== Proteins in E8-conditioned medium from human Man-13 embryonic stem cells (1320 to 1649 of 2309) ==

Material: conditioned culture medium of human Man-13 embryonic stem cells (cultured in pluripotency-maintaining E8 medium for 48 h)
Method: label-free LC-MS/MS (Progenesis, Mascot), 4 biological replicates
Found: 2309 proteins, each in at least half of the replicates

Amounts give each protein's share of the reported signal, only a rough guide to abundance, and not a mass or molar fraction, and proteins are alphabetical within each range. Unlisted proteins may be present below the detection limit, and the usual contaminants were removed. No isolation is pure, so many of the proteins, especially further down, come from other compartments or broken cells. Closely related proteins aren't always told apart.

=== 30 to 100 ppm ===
c-Myc-binding protein (A0A087WV05)
cDNA FLJ54564, highly similar to 150 kDa oxygen-regulated protein (Orp150) (A0A087WWI4)
Glucosylceramidase (A0A0G2JLB3)
ATP-binding cassette sub-family E member 1 (ABCE1)
Aminoacylase-1 (ACY1)
Protein argonaute-2 (AGO2/AGO3)
4-trimethylaminobutyraldehyde dehydrogenase (ALDH9A1)
AP-2 complex subunit sigma (AP2S1)
ADP-ribosylation factor 5 (ARF5)
Rho GTPase-activating protein 1 (ARHGAP1)
ADP-ribosylation factor-like protein 3 (ARL3)
Actin-related protein 2/3 complex subunit 1A (ARPC1A)
Actin-related protein 2/3 complex subunit 5 (ARPC5L)
Histone chaperone ASF1A (ASF1A)
Argininosuccinate synthase (ASS1)
Sodium/potassium-transporting ATPase subunit alpha-4 (ATP1A4)
Protein S100 (B2R4M6)
Prefoldin subunit 4 (B2R548)
cDNA, FLJ93029, highly similar to Homo sapiens COP9 constitutive photomorphogenic homolog subunit 2 (Arabidopsis) (COPS2), mRNA (B2R6N0)
Alpha-1,4 glucan phosphorylase (B2R825)
cDNA, FLJ96276, highly similar to Homo sapiens G1 to S phase transition 1 (GSPT1), mRNA (B2RCT6)
cDNA, FLJ96718, highly similar to Homo sapiens splicing factor, arginine/serine-rich 10 (transformer 2 homolog, Drosophila) (SFRS10), mRNA (B2RDQ3)
cDNA FLJ16777 fis, clone BRHIP2029567, highly similar to Cell division cycle 5-like protein (B3KY60)
cDNA FLJ59206, highly similar to Eukaryotic translation initiation factor 4B (B4DEP6)
cDNA FLJ53760, highly similar to Syntaxin-7 (B4DH37)
cDNA FLJ55894, highly similar to Discs large homolog 7 (B4DMI9)
Dihydrolipoyl dehydrogenase (B4DMK9)
cDNA FLJ53677, highly similar to Drebrin-like protein (B4DXL9)
cDNA FLJ59643, highly similar to Neutral alpha-glucosidase AB (B4DZ53)
cDNA FLJ56154, highly similar to Gelsolin (B7Z6N2)
B-cell receptor-associated protein 31 (BCAP31)
BOLA2-SMG1P6 readthrough (BOLA2-SMG1P6)
Transcription factor BTF3 homolog 4 (BTF3L4)
Complement C2 (C2)
Multifunctional protein CAD (CAD)
Calbindin (CALB1)
Macrophage-capping protein (CAPG)
Calpain 1, (Mu/I) large subunit, isoform CRA_a (CAPN1)
C-C motif chemokine 2 (CCL2)
CD276 antigen (CD276)
CD44 antigen (CD44)
Cadherin-13 (CDH13)
Cyclin-dependent kinase 1 (CDK1)
Cofilin-2 (CFL2)
Cingulin (CGN)
Cytoskeleton-associated protein 5 (CKAP5)
Collagen alpha-1(IX) chain (COL9A1)
COP9 constitutive photomorphogenic-like protein subunit 4 isoform 1 (COPS4)
Cleavage and polyadenylation specificity factor subunit 6 (CPSF6)
Cellular retinoic acid binding protein 1 (CRABP1)
Cysteine-rich secretory protein LCCL domain-containing 1 (CRISPLD1)
V-crk sarcoma virus CT10 oncogene-like protein isoform 1 (CRK)
Citrate synthase (CS)
CUB and sushi domain-containing protein 2 (CSMD2)
Casein kinase II subunit alpha (CSNK2A1/CSNK2A3)
Src substrate cortactin (CTTN)
Cullin 1 (CUL1)
Dihydrofolate reductase, mitochondrial (DHFRL1)
H/ACA ribonucleoprotein complex subunit DKC1 (DKC1)
Tumor protein D52-like 2, isoform CRA_f (DKFZp686A1765)
Disks large-associated protein 4 (DLGAP4)
DnaJ homolog subfamily A member 1 (DNAJA1)
DnaJ (Hsp40) homolog, subfamily A, member 2, isoform CRA_a (DNAJA2)
Protein dpy-30 homolog (DPY30)
Developmentally-regulated GTP-binding protein 1 (DRG1)
Tumor protein D52 (E5RFR7)
Eukaryotic translation initiation factor 1b (EIF1B/EIF1)
Eukaryotic translation initiation factor 3 subunit J (EIF3J)
Eukaryotic translation initiation factor 4E (EIF4E)
Epidermal growth factor receptor substrate 15 (EPS15)
Exosome complex component RRP45 (EXOSC9)
cDNA, FLJ93545, highly similar to Homo sapiens 5-aminoimidazole-4-carboxamide ribonucleotide formyltransferase/IMP cyclohydrolase (ATIC), mRNA (F8WEF0)
Protein FAM49A (FAM49A)
Phenylalanine--tRNA ligase alpha subunit (FARSA)
Phenylalanine--tRNA ligase beta subunit (FARSB)
Filamin-binding LIM protein 1 (FBLIM1)
F-box only protein 2 (FBXO2)
Flap endonuclease 1 (FEN1)
FH2 domain-containing protein 1 (FHDC1)
Mago nashi protein (FLJ10292)
FERM and PDZ domain-containing protein 1 (FRMPD1)
Ferritin (FTH1)
Ras-GTPase activating protein SH3 domain-binding protein 2, isoform CRA_b (G3BP2)
DNA replication complex GINS protein PSF2 (GINS2)
Glia maturation factor beta (GMFB)
Guanine nucleotide-binding protein G(I)/G(S)/G(T) subunit beta-2 (GNB2)
Glucosamine-phosphate N-acetyltransferase 1, isoform CRA_a (GNPNAT1)
Glypican-2 (GPC2)
Glycoprotein M6B, isoform CRA_b (GPM6B)
Glyoxylate reductase/hydroxypyruvate reductase (GRHPR)
GRIK4 protein (GRIK4)
General transcription factor II-I (GTF2I)
Histone H2B type 1-B (H2BC3/H2BC1/H2BC20P/…)
HCG1994130, isoform CRA_a (hCG_1994130)
HCG2003792, isoform CRA_b (hCG_2003792)
Hyperpolarization activated cyclic nucleotide-gated potassium channel (HCN3)
Hepatoma-derived growth factor-related protein 2 (HDGFL2/HDGFL3)
Epididymis secretory protein Li 273 (HEL-S-273)
Epididymis secretory protein Li 282 (HEL-S-282)
6-phosphogluconolactonase, isoform CRA_b (HEL-S-304)
Beta-hexosaminidase subunit alpha (HEXA)
Heterogeneous nuclear ribonucleoprotein U-like protein 2 (HNRNPUL2)
Isoleucine--tRNA ligase, cytoplasmic (IARS)
Inosine-5'-monophosphate dehydrogenase 2 (IMPDH2)
Isochorismatase domain-containing protein 1 (ISOC1)
IST1 homolog (IST1)
Inter-alpha-trypsin inhibitor heavy chain H6 (ITIH6)
Probable JmjC domain-containing histone demethylation protein 2C (JMJD1C)
Importin subunit alpha (KPNA3)
Kynurenine--oxoglutarate transaminase 3 (KYAT3)
Lactamase, beta 2, isoform CRA_a (LACTB2)
La-related protein 1 (LARP1)
Plastin-2 (LCP1)
L-lactate dehydrogenase A-like 6B (LDHAL6B)
Low density lipoprotein receptor (Familial hypercholesterolemia), isoform CRA_b (LDLR)
Protein lin-28 homolog A (LIN28A)
Prelamin-A/C (LMNA)
Leucine-rich alpha-2-glycoprotein (LRG1)
Limbic system-associated membrane protein (LSAMP)
RRM domain-containing protein (M0QYT0)
Mitogen-activated protein kinase 3 (MAPK3)
Macrophage receptor MARCO (MARCO)
Methionine adenosyltransferase 2 subunit beta (MAT2B)
Melanoma cell adhesion molecule, isoform CRA_a (MCAM)
Malignant T-cell-amplified sequence 1 (MCTS1)
Microfibrillar-associated protein 1 (MFAP1)
Diphosphomevalonate decarboxylase (MVD)
MYG1 exonuclease (MYG1)
Alpha-N-acetylglucosaminidase (NAGLU)
NAD(P)H-hydrate epimerase (NAXE)
Nuclear protein localization 4 homolog (S. cerevisiae), isoform CRA_a (NPLOC4)
Neuronal pentraxin receptor, isoform CRA_a (NPTXR)
Nuclear mitotic apparatus protein 1, isoform CRA_a (NUMA1)
Protein OS-9 (OS9)
Oxysterol-binding protein (OSBPL8)
Protein kinase C and casein kinase substrate in neurons 2, isoform CRA_a (PACSIN2)
Bifunctional 3'-phosphoadenosine 5'-phosphosulfate synthase 1 (PAPSS1)
Protocadherin beta-5 (PCDHB5)
Protein-L-isoaspartate O-methyltransferase (PCMT1)
Proprotein convertase subtilisin/kexin type 5 (PCSK5)
PDZ and LIM domain protein 5 (PDLIM5)
Prefoldin subunit 5 (PFDN5)
Profilin (PFN2)
Phosphopentomutase (PGM2)
Putative PIP5K1A and PSMD4-like protein (PIPSL)
Tissue-type plasminogen activator (PLAT)
Urokinase plasminogen activator surface receptor (PLAUR)
1-phosphatidylinositol 4,5-bisphosphate phosphodiesterase beta-3 (PLCB3)
Serine/threonine-protein phosphatase 2A 55 kDa regulatory subunit B alpha isoform (PPP2R2A)
26S proteasome regulatory subunit 7 (PSMC2)
26S protease regulatory subunit 6A (PSMC3)
Proteasome (Prosome, macropain) 26S subunit, non-ATPase, 12, isoform CRA_a (PSMD12)
Proteasome (Prosome, macropain) 26S subunit, non-ATPase, 13, isoform CRA_a (PSMD13)
Polypyrimidine tract-binding protein 2 (PTBP2)
Apoptosis-associated speck-like protein containing a CARD (PYCARD)
Tetraspanin (Q59ED5)
Proteasome subunit beta type (Q59FJ0)
ADP-ribosylation factor 6 (Q6FH17)
Ras-related protein Rab-1B (RAB1B)
Ras-related protein Rab-6A (RAB6A)
E3 SUMO-protein ligase RanBP2 (RANBP2)
Ras-related protein Rap-1b (RAP1B)
Retinol-binding protein 1 (RBP1)
Regulator of chromosome condensation 1 isoform 3 (RCC1)
Protein RIDA (RIDA)
Ribulose-phosphate 3-epimerase (RPE)
Ribosomal protein L29, isoform CRA_a (RPL29)
60S ribosomal protein L37a (RPL37A)
Remodeling and spacing factor 1 (RSF1)
RuvB-like 2 (RUVBL2)
RWD domain-containing protein 1 (RWDD1)
Septin-11 (SEPT11)
Septin-14 (SEPTIN14/SEPTIN8)
Serpin B8 (SERPINB8)
Neutral amino acid transporter B(0) (SLC1A5)
Solute carrier family 39 (Zinc transporter), member 10, isoform CRA_a (SLC39A10)
STE20-like serine/threonine-protein kinase (SLK)
Sperm-associated antigen 7 (SPAG7)
Putative protein FAM10A4 (ST13P4)
Transforming acidic coiled-coil-containing protein 2 (TACC2)
TATA-binding protein-associated factor 2N (TAF15)
Transforming growth factor beta-induced 68kDa isoform 2 (TGFBI)
Thrombospondin-4 (THBS4)
THUMP domain containing 1, isoform CRA_a (THUMPD1)
Cytotoxic granule associated RNA binding protein TIA1 (TIA1)
Nucleolysin TIAR (TIAL1)
Mitochondrial import inner membrane translocase subunit Tim8 A (TIMM8A)
Tight junction protein 1 (TJP1)
Transportin 1, isoform CRA_a (TNPO1)
DNA topoisomerase 2-beta (TOP2B)
Translin (TSN)
Tubulin tyrosine ligase-like family, member 12, isoform CRA_a (TTLL12)
Thioredoxin domain-containing protein 12 (TXNDC12)
U2 snRNP-associated SURP motif-containing protein (U2SURP)
Ubiquitin-conjugating enzyme E2M (UBC12 homolog, yeast), isoform CRA_a (UBE2M)
(E3-independent) E2 ubiquitin-conjugating enzyme (UBE2O)
Ubiquitin recognition factor in ER-associated degradation protein 1 (UFD1)
Netrin receptor UNC5B (UNC5B)
Vasorin (VASN)
Synaptic vesicle membrane protein VAT-1 homolog-like (VAT1L)
Vacuolar protein sorting-associated protein 35 (VPS35)
WD repeat and HMG-box DNA-binding protein 1 (WDHD1)
WD repeat-containing protein 5 (WDR5)
Xylosyltransferase 1 (XYLT1)
Tyrosine--tRNA ligase (YARS)
Uncharacterized protein (ZG16B)
Zinc finger protein 532, isoform CRA_a (ZNF532)

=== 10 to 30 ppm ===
cDNA FLJ78534, highly similar to Homo sapiens RAD23 homolog A (S. cerevisiae), mRNA (A8K1J3)
ADAM9 protein (ADAM9)
A disintegrin and metalloproteinase with thrombospondin motifs 8 (ADAMTS8)
Afadin (AFDN)
AF4/FMR2 family member 4 (AFF4)
THO complex subunit 4 (ALYREF)
Annexin (ANXA2)
Adaptor-related protein complex 1, mu 1 subunit, isoform CRA_a (AP1M1)
Adenine phosphoribosyltransferase (APRT)
Protein ARPC4-TTLL3 (ARPC4-TTLL3)
Cyclic AMP phosphoprotein, 19 kD, isoform CRA_a (ARPP-19)
cDNA, FLJ95344, highly similar to Homo sapiens WW domain binding protein 4 (formin binding protein 21) (WBP4), mRNA (B2RB72)
Hexokinase (B3KXY9)
cDNA FLJ54005, highly similar to Transcription elongation factor SPT5 (B4DJK4)
cDNA FLJ52573, highly similar to Elongation factor 1-alpha 1 (B4DNE0)
cDNA FLJ53495, highly similar to Polymerase I and transcript release factor (B4DPZ5)
cDNA FLJ53743, highly similar to Tubulin alpha-3 chain (B4DQK4)
cDNA FLJ57570, highly similar to 26S protease regulatory subunit S10B (B4DR91)
Beta-hexosaminidase (B4DVA7)
cDNA FLJ60960, highly similar to Phosphatidylinositol 4-kinase alpha (EC 2.7.1.67) (B4DYG5)
cDNA FLJ55635, highly similar to pre-mRNA-splicing factorATP-dependent RNA helicase DHX15 (EC 3.6.1.-) (B4E0S6)
cDNA FLJ51036, highly similar to Matrix metalloproteinase-9 (EC3.4.24.35) (B7Z507)
BRO1 domain-containing protein BROX (BROX)
Adenylyl cyclase-associated protein 2 (CAP2)
Histone-arginine methyltransferase CARM1 (CARM1)
CD59 glycoprotein (CD59)
Cell growth regulator with EF hand domain protein 1 (CGREF1)
CNTFR isoform 3 (CNTFR)
Contactin 1, isoform CRA_a (CNTN1)
COP9 constitutive photomorphogenic homolog subunit 5 (Arabidopsis), isoform CRA_a (COPS5)
Coatomer protein complex, subunit zeta 1, isoform CRA_a (COPZ1)
Cytochrome c oxidase subunit 5B, mitochondrial (COX5B)
Exportin-2 (CSE1L)
Cleavage stimulation factor subunit 2 (CSTF2)
Catenin alpha-2 (CTNNA2)
Spliceosome-associated protein CWC27 homolog (CWC27)
Dynactin subunit 2 (DCTN2)
Probable ATP-dependent RNA helicase DDX17 (DDX17)
Nucleolar RNA helicase 2 (DDX21)
ATP-dependent RNA helicase DDX42 (DDX42)
Protein DEK (DEK)
C-myc promoter-binding protein (DENND4A)
cDNA FLJ33964 fis, clone CTONG2019029, highly similar to Pseudouridylate synthase 7 homolog (EC 5.4.99.-) (E7EUH7)
Eukaryotic translation initiation factor 2A (EIF2A)
Eukaryotic translation initiation factor 2 subunit 2 (EIF2S2)
Eukaryotic translation initiation factor 3 subunit E (EIF3E)
Eukaryotic translation initiation factor 3 subunit E (EIF3S6)
Transcription and mRNA export factor ENY2 (ENY2)
Coagulation factor VIII (F8)
Fatty acid-binding protein, brain (FABP7)
Fumarylacetoacetase (FAH)
Family with sequence similarity 82, member C, isoform CRA_a (FAM82C)
Fas apoptotic inhibitory molecule 3 (FCMR)
Four and a half LIM domains protein 1 (FHL1)
FK506 binding protein 10, 65 kDa, isoform CRA_a (FKBP10)
Ferritin (FTL)
Prostate cancer upregulated protein 1 (G8XV63)
N-acetyllactosaminide beta-1,6-N-acetylglucosaminyl-transferase (GCNT2)
Gem-associated protein 5 (GEMIN5)
COP9 signalosome complex subunit 1 (GPS1)
Glutamate-rich WD repeat-containing protein 1 (GRWD1)
Gelsolin (GSN)
Glutathione S-transferase mu 2 (Muscle) (GSTM2)
Ubiquitin-specific protease 7 isoform (H3BND8)
3-hydroxyisobutyryl-CoA hydrolase, mitochondrial (HIBCH)
Heterogeneous nuclear ribonucleoprotein A0 (HNRNPA0)
Heat shock 70 kDa protein 4 (HSPA4)
IGL@ protein (IGL@)
Far upstream element-binding protein 2 (KHSRP)
Lin-7 homolog C (C. elegans), isoform CRA_b (LIN7C)
Similar to Laminin receptor 1, isoform CRA_a (LOC388524)
Leukotriene B4 12-hydroxydehydrogenase, isoform CRA_a (LTB4DH)
Cisplatin resistance-associated overexpressed protein, isoform CRA_b (LUC7L3)
Mannosyl-oligosaccharide 1,2-alpha-mannosidase IA (MAN1A1)
Microfibrillar-associated protein 4, isoform CRA_a (MFAP4)
Matrix metallopeptidase 15 (Membrane-inserted), isoform CRA_a (MMP15)
Protein MMS22-like (MMS22L)
Metastasis-associated protein MTA1 (MTA1)
Metastasis associated 1 family, member 3, isoform CRA_a (MTA3)
Mitotic-spindle organizing protein 2B (MZT2B)
N-alpha-acetyltransferase 10 (NAA10/NAA11)
Alternative protein NCAM2 (NCAM2)
Omega-amidase NIT2 (NIT2)
Non-POU domain containing octamer-binding isoform 1 (NONO)
Protein O-GlcNAcase (OGA)
Serine/threonine-protein kinase PAK 3 (PAK3)
Protocadherin alpha 3 (PCDHA3)
Prefoldin subunit 1 (PFDN1)
PHD finger protein 5A, isoform CRA_a (PHF5A)
PITH domain-containing protein 1 (PITHD1)
Phosphoribosyl pyrophosphate synthetase-associated protein 2, isoform CRA_a (PRPSAP2)
AD-012 protein (Q9P0H6)
Ras-related protein Rab-12 (RAB12)
Ras-related protein Rap-1A (RAP1A)
Ras-related protein Rap-1b-like protein (RAP1BL)
RNA-binding protein 25 (RBM25)
Replication protein A 70 kDa DNA-binding subunit (RPA1)
Large ribosomal subunit protein eL36 (RPL36)
Sec1 family domain-containing protein 1 (SCFD1)
Mammaglobin-B (SCGB2A1)
Sodium channel and clathrin linker 1 (SCLT1)
Alpha-1-antichymotrypsin (SERPINA3)
14-3-3 protein sigma (SFN)
Adapter SH3BGRL (SH3BGRL)
Signal-induced proliferation-associated 1-like protein 3 (SIPA1L3)
U2 small nuclear ribonucleoprotein A' (SNRPA1)
NHP2-like protein 1 (SNU13)
Testican-1 (SPOCK1)
Cohesin subunit SA-1 (STAG1)
Signal transducing adapter molecule 1 (STAM)
Double-stranded RNA-binding protein Staufen homolog 1 (STAU1)
SWAP-70 protein, isoform CRA_b (SWAP70)
F-box-like/WD repeat-containing protein TBL1XR1 (TBL1XR1)
Treacle protein (TCOF1)
Fructose-2,6-bisphosphatase TIGAR (TIGAR)
Talin-2 (TLN2)
Transmembrane protein 113, isoform CRA_a (TMEM113)
Ubiquilin-2 (UBQLN2)
Putative E3 ubiquitin-protein ligase UBR7 (UBR7)
Nucleolar transcription factor 1 (UBTF)
Xaa-Pro aminopeptidase 1 (XPNPEP1)
DBIRD complex subunit ZNF326 (ZNF326)
Zinc finger protein 728 (ZNF728)